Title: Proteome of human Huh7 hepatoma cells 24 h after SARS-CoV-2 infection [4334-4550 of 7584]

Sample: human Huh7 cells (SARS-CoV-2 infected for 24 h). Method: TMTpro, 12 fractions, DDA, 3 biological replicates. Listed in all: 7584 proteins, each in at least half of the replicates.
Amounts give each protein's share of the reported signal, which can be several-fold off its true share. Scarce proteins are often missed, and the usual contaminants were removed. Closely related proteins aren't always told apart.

4334. NDUFAF5 – Arginine-hydroxylase NDUFAF5, mitochondrial | 14 ppm
4335. MICALL1 – MICAL-like protein 1 | 14 ppm
4336. ZNHIT1 – Zinc finger HIT domain-containing protein 1 | 14 ppm
4337. UGT1A6 – UDP-glucuronosyltransferase 1A6 | 14 ppm
4338. ATR – Serine/threonine-protein kinase ATR | 14 ppm
4339. MRPL55 – Large ribosomal subunit protein mL55 | 14 ppm
4340. PANK4 – 4'-phosphopantetheine phosphatase | 14 ppm
4341. TRUB1 – Pseudouridylate synthase TRUB1 | 14 ppm
4342. MRFAP1 – MORF4 family-associated protein 1 | 14 ppm
4343. SAP130 – Histone deacetylase complex subunit SAP130 | 14 ppm
4344. RNGTT – mRNA-capping enzyme | 14 ppm
4345. SLC38A4 – Sodium-coupled neutral amino acid transporter 4 | 14 ppm
4346. RNF169 – E3 ubiquitin-protein ligase RNF169 | 14 ppm
4347. SIPA1L3 – Signal-induced proliferation-associated 1-like protein 3 | 14 ppm
4348. BRD7 – Bromodomain-containing protein 7 | 14 ppm
4349. FBXO28 – F-box only protein 28 | 14 ppm
4350. KDM5C – Lysine-specific demethylase 5C | 14 ppm
4351. KLHL7 – Kelch-like protein 7 | 14 ppm
4352. CWF19L2 – CWF19-like protein 2 | 14 ppm
4353. REEP4 – Receptor expression-enhancing protein 4 | 14 ppm
4354. RBM7 – RNA-binding protein 7 | 14 ppm
4355. TAMM41 – Phosphatidate cytidylyltransferase, mitochondrial | 14 ppm
4356. ATG9A – Autophagy-related protein 9A | 14 ppm
4357. TRAPPC11 – Trafficking protein particle complex subunit 11 | 14 ppm
4358. RNF128 – E3 ubiquitin-protein ligase RNF128 | 14 ppm
4359. AIFM2 – Ferroptosis suppressor protein 1 | 14 ppm
4360. UBP1 – Upstream-binding protein 1 | 14 ppm
4361. KCTD3 – BTB/POZ domain-containing protein KCTD3 | 14 ppm
4362. RAB11A – Ras-related protein Rab-11A | 14 ppm
4363. TOLLIP – Toll-interacting protein | 14 ppm
4364. UBTD2 – Ubiquitin domain-containing protein 2 | 14 ppm
4365. TMBIM6 – Bax inhibitor 1 | 14 ppm
4366. ARHGEF12 – Rho guanine nucleotide exchange factor 12 | 14 ppm
4367. ARID4B – AT-rich interactive domain-containing protein 4B | 14 ppm
4368. MPDU1 – Mannose-P-dolichol utilization defect 1 protein | 14 ppm
4369. SLC23A2 – Solute carrier family 23 member 2 | 14 ppm
4370. MED6 – Mediator of RNA polymerase II transcription subunit 6 | 14 ppm
4371. KATNB1 – Katanin p80 WD40 repeat-containing subunit B1 | 14 ppm
4372. SETD1A – Histone-lysine N-methyltransferase SETD1A | 14 ppm
4373. PTPN2 – Tyrosine-protein phosphatase non-receptor type 2 | 14 ppm
4374. TONSL – Tonsoku-like protein | 14 ppm
4375. PPIC – Peptidyl-prolyl cis-trans isomerase C | 14 ppm
4376. MTMR9 – Myotubularin-related protein 9 | 14 ppm
4377. RIPOR1 – Rho family-interacting cell polarization regulator 1 | 14 ppm
4378. SDC2 – Syndecan-2 | 13 ppm
4379. GPR89B – Golgi pH regulator B | 13 ppm
4380. DDC – Aromatic-L-amino-acid decarboxylase | 13 ppm
4381. EGLN1 – Egl nine homolog 1 | 13 ppm
4382. PHAX – Phosphorylated adapter RNA export protein | 13 ppm
4383. TANGO6 – Transport and Golgi organization protein 6 homolog | 13 ppm
4384. STIM2 – Stromal interaction molecule 2 | 13 ppm
4385. PUDP – Pseudouridine-5'-phosphatase | 13 ppm
4386. TP53I3 – Quinone oxidoreductase PIG3 | 13 ppm
4387. PRELID1 – PRELI domain-containing protein 1, mitochondrial | 13 ppm
4388. THAP11 – THAP domain-containing protein 11 | 13 ppm
4389. OXNAD1 – Oxidoreductase NAD-binding domain-containing protein 1 | 13 ppm
4390. GTF2E1 – General transcription factor IIE subunit 1 | 13 ppm
4391. OXCT1 – Succinyl-CoA:3-ketoacid coenzyme A transferase 1, mitochondrial | 13 ppm
4392. TMEM59 – Transmembrane protein 59 | 13 ppm
4393. SH3PXD2B – SH3 and PX domain-containing protein 2B | 13 ppm
4394. SEPTIN6 – Septin-6 | 13 ppm
4395. TRAPPC2L – Trafficking protein particle complex subunit 2-like protein | 13 ppm
4396. NXT1 – NTF2-related export protein 1 | 13 ppm
4397. MTERF3 – Transcription termination factor 3, mitochondrial | 13 ppm
4398. CISD3 – CDGSH iron-sulfur domain-containing protein 3, mitochondrial | 13 ppm
4399. PDLIM3 – PDZ and LIM domain protein 3 | 13 ppm
4400. DCP1A – mRNA-decapping enzyme 1A | 13 ppm
4401. CRBN – Protein cereblon | 13 ppm
4402. IGBP1 – Immunoglobulin-binding protein 1 | 13 ppm
4403. NEFL – Neurofilament light polypeptide | 13 ppm
4404. CCNH – Cyclin-H | 13 ppm
4405. KLB – Beta-klotho | 13 ppm
4406. NAA35 – N-alpha-acetyltransferase 35, NatC auxiliary subunit | 13 ppm
4407. GTF2H1 – General transcription factor IIH subunit 1 | 13 ppm
4408. MMP14 – Matrix metalloproteinase-14 | 13 ppm
4409. ZNF330 – Zinc finger protein 330 | 13 ppm
4410. CCDC43 – Coiled-coil domain-containing protein 43 | 13 ppm
4411. SERPINE1 – Plasminogen activator inhibitor 1 | 13 ppm
4412. TTC13 – Tetratricopeptide repeat protein 13 | 13 ppm
4413. UACA – Uveal autoantigen with coiled-coil domains and ankyrin repeats | 13 ppm
4414. PECAM1 – Platelet endothelial cell adhesion molecule | 13 ppm
4415. FNBP1L – Formin-binding protein 1-like | 13 ppm
4416. SELENOS – Selenoprotein S | 13 ppm
4417. ROBO1 – Roundabout homolog 1 | 13 ppm
4418. IMPA1 – Inositol monophosphatase 1 | 13 ppm
4419. TMEM177 – Transmembrane protein 177 | 13 ppm
4420. C2orf49 – Ashwin | 13 ppm
4421. TMX4 – Thioredoxin-related transmembrane protein 4 | 13 ppm
4422. TCEA3 – Transcription elongation factor A protein 3 | 13 ppm
4423. APOOL – MICOS complex subunit MIC27 | 13 ppm
4424. KDM5A – Lysine-specific demethylase 5A | 13 ppm
4425. FHL3 – Four and a half LIM domains protein 3 | 13 ppm
4426. PRPF38B – Pre-mRNA-splicing factor 38B | 13 ppm
4427. DERL2 – Derlin-2 | 13 ppm
4428. UBE2D1 – Ubiquitin-conjugating enzyme E2 D1 | 13 ppm
4429. BRI3BP – BRI3-binding protein | 13 ppm
4430. ATP6V1F – V-type proton ATPase subunit F | 13 ppm
4431. CCDC8 – Coiled-coil domain-containing protein 8 | 13 ppm
4432. THG1L – Probable tRNA(His) guanylyltransferase | 13 ppm
4433. SOWAHC – Ankyrin repeat domain-containing protein SOWAHC | 13 ppm
4434. IKBKG – NF-kappa-B essential modulator | 13 ppm
4435. TDRKH – Tudor and KH domain-containing protein | 13 ppm
4436. DPYSL4 – Dihydropyrimidinase-related protein 4 | 13 ppm
4437. RNF5 – E3 ubiquitin-protein ligase RNF5 | 13 ppm
4438. LAD1 – Ladinin-1 | 13 ppm
4439. PXN – Paxillin | 13 ppm
4440. IMPA2 – Inositol monophosphatase 2 | 13 ppm
4441. MED15 – Mediator of RNA polymerase II transcription subunit 15 | 13 ppm
4442. ZGPAT – Zinc finger CCCH-type with G patch domain-containing protein | 13 ppm
4443. PDXP – Chronophin | 13 ppm
4444. MIEN1 – Migration and invasion enhancer 1 | 13 ppm
4445. CCNYL1 – Cyclin-Y-like protein 1 | 13 ppm
4446. KIF1C – Kinesin-like protein KIF1C | 13 ppm
4447. C1orf174 – UPF0688 protein C1orf174 | 13 ppm
4448. DAAM1 – Disheveled-associated activator of morphogenesis 1 | 13 ppm
4449. TIMM10 – Mitochondrial import inner membrane translocase subunit Tim10 | 13 ppm
4450. HLA-C – HLA class I histocompatibility antigen, C alpha chain | 13 ppm
4451. SP3 – Transcription factor Sp3 | 13 ppm
4452. PHF8 – Histone lysine demethylase PHF8 | 13 ppm
4453. ADO – 2-aminoethanethiol dioxygenase | 13 ppm
4454. SFT2D3 – Vesicle transport protein SFT2C | 13 ppm
4455. ARL6IP4 – ADP-ribosylation factor-like protein 6-interacting protein 4 | 13 ppm
4456. FUT8 – Alpha-(1,6)-fucosyltransferase | 13 ppm
4457. STAT5B – Signal transducer and activator of transcription 5B | 13 ppm
4458. STK11IP – Serine/threonine-protein kinase 11-interacting protein | 13 ppm
4459. POLR2J – DNA-directed RNA polymerase II subunit RPB11-a | 13 ppm
4460. LSR – Lipolysis-stimulated lipoprotein receptor | 13 ppm
4461. MARK3 – MAP/microtubule affinity-regulating kinase 3 | 13 ppm
4462. ARL14EP – ARL14 effector protein | 13 ppm
4463. RTN3 – Reticulon-3 | 13 ppm
4464. PDCD2 – Programmed cell death protein 2 | 13 ppm
4465. DNAJB4 – DnaJ homolog subfamily B member 4 | 13 ppm
4466. SLC30A5 – Proton-coupled zinc antiporter SLC30A5 | 13 ppm
4467. CEP43 – Centrosomal protein 43 | 13 ppm
4468. RAP2B – Ras-related protein Rap-2b | 13 ppm
4469. CDCA3 – Cell division cycle-associated protein 3 | 13 ppm
4470. TEX2 – Testis-expressed protein 2 | 13 ppm
4471. PEX6 – Peroxisomal ATPase PEX6 | 13 ppm
4472. FITM2 – Acyl-coenzyme A diphosphatase FITM2 | 13 ppm
4473. ACTR8 – Actin-related protein 8 | 13 ppm
4474. PRR12 – Proline-rich protein 12 | 13 ppm
4475. ZCCHC17 – Zinc finger CCHC domain-containing protein 17 | 13 ppm
4476. PDZD8 – PDZ domain-containing protein 8 | 12 ppm
4477. SLC12A9 – Solute carrier family 12 member 9 | 12 ppm
4478. UBXN6 – UBX domain-containing protein 6 | 12 ppm
4479. SYNGR2 – Synaptogyrin-2 | 12 ppm
4480. HSPA1L – Heat shock 70 kDa protein 1-like | 12 ppm
4481. KMT2B – Histone-lysine N-methyltransferase 2B | 12 ppm
4482. ORM2 – Alpha-1-acid glycoprotein 2 | 12 ppm
4483. CDC45 – Cell division control protein 45 homolog | 12 ppm
4484. NIT1 – Deaminated glutathione amidase | 12 ppm
4485. CTU2 – Cytoplasmic tRNA 2-thiolation protein 2 | 12 ppm
4486. STX17 – Syntaxin-17 | 12 ppm
4487. MED25 – Mediator of RNA polymerase II transcription subunit 25 | 12 ppm
4488. KDM6A – Lysine-specific demethylase 6A | 12 ppm
4489. AKR1C1 – Aldo-keto reductase family 1 member C1 | 12 ppm
4490. UXS1 – UDP-glucuronic acid decarboxylase 1 | 12 ppm
4491. FNBP1 – Formin-binding protein 1 | 12 ppm
4492. TMED3 – Transmembrane emp24 domain-containing protein 3 | 12 ppm
4493. PIP4K2B – Phosphatidylinositol 5-phosphate 4-kinase type-2 beta | 12 ppm
4494. DCTPP1 – dCTP pyrophosphatase 1 | 12 ppm
4495. PIGA – Phosphatidylinositol N-acetylglucosaminyltransferase subunit A | 12 ppm
4496. RECQL5 – ATP-dependent DNA helicase Q5 | 12 ppm
4497. CBX2 – Chromobox protein homolog 2 | 12 ppm
4498. MTMR12 – Myotubularin-related protein 12 | 12 ppm
4499. C2 – Complement C2 | 12 ppm
4500. ZCRB1 – Zinc finger CCHC-type and RNA-binding motif-containing protein 1 | 12 ppm
4501. MYLK – Myosin light chain kinase, smooth muscle | 12 ppm
4502. GATD1 – Glutamine amidotransferase-like class 1 domain-containing protein 1 | 12 ppm
4503. ZNF503 – Zinc finger protein 503 | 12 ppm
4504. ZNF451 – E3 SUMO-protein ligase ZNF451 | 12 ppm
4505. CORO7 – Coronin-7 | 12 ppm
4506. VMP1 – Vacuole membrane protein 1 | 12 ppm
4507. LRRC57 – Leucine-rich repeat-containing protein 57 | 12 ppm
4508. APIP – Methylthioribulose-1-phosphate dehydratase | 12 ppm
4509. SH3GLB1 – Endophilin-B1 | 12 ppm
4510. DGCR8 – Microprocessor complex subunit DGCR8 | 12 ppm
4511. KHDRBS3 – KH domain-containing, RNA-binding, signal transduction-associated protein 3 | 12 ppm
4512. ARID1B – AT-rich interactive domain-containing protein 1B | 12 ppm
4513. AAGAB – Alpha- and gamma-adaptin-binding protein p34 | 12 ppm
4514. FCHO2 – F-BAR domain only protein 2 | 12 ppm
4515. SPNS1 – Protein spinster homolog 1 | 12 ppm
4516. HYPK – Huntingtin-interacting protein K | 12 ppm
4517. GAB1 – GRB2-associated-binding protein 1 | 12 ppm
4518. GPR107 – Protein GPR107 | 12 ppm
4519. EI24 – Etoposide-induced protein 2.4 homolog | 12 ppm
4520. SPRYD7 – SPRY domain-containing protein 7 | 12 ppm
4521. RPP25 – Ribonuclease P protein subunit p25 | 12 ppm
4522. ATF7IP – Activating transcription factor 7-interacting protein 1 | 12 ppm
4523. CSNK1D – Casein kinase I isoform delta | 12 ppm
4524. SMAP2 – Stromal membrane-associated protein 2 | 12 ppm
4525. SEMA4G – Semaphorin-4G | 12 ppm
4526. INTS10 – Integrator complex subunit 10 | 12 ppm
4527. KIF16B – Kinesin-like protein KIF16B | 12 ppm
4528. FBXO7 – F-box only protein 7 | 12 ppm
4529. POLG – DNA polymerase subunit gamma-1 | 12 ppm
4530. BUD13 – BUD13 homolog | 12 ppm
4531. TLN2 – Talin-2 | 12 ppm
4532. ATP9A – Probable phospholipid-transporting ATPase IIA | 12 ppm
4533. POMGNT2 – Protein O-linked-mannose beta-1,4-N-acetylglucosaminyltransferase 2 | 12 ppm
4534. DTL – Denticleless protein homolog | 12 ppm
4535. DIAPH2 – Protein diaphanous homolog 2 | 12 ppm
4536. GATC – Glutamyl-tRNA(Gln) amidotransferase subunit C, mitochondrial | 12 ppm
4537. HMGN5 – High mobility group nucleosome-binding domain-containing protein 5 | 12 ppm
4538. FRYL – Protein furry homolog-like | 12 ppm
4539. KLF16 – Krueppel-like factor 16 | 12 ppm
4540. ATG16L1 – Autophagy-related protein 16-1 | 12 ppm
4541. ABCB8 – Mitochondrial potassium channel ATP-binding subunit | 12 ppm
4542. EXT2 – Exostosin-2 | 12 ppm
4543. IAH1 – Isoamyl acetate-hydrolyzing esterase 1 homolog | 12 ppm
4544. MGAT4B – Alpha-1,3-mannosyl-glycoprotein 4-beta-N-acetylglucosaminyltransferase B | 12 ppm
4545. RHOC – Rho-related GTP-binding protein RhoC | 12 ppm
4546. CHRAC1 – Chromatin accessibility complex protein 1 | 12 ppm
4547. MPV17L – Mpv17-like protein | 12 ppm
4548. PEX19 – Peroxisomal biogenesis factor 19 | 12 ppm
4549. CCDC117 – Coiled-coil domain-containing protein 117 | 12 ppm
4550. NR2F6 – Nuclear receptor subfamily 2 group F member 6 | 12 ppm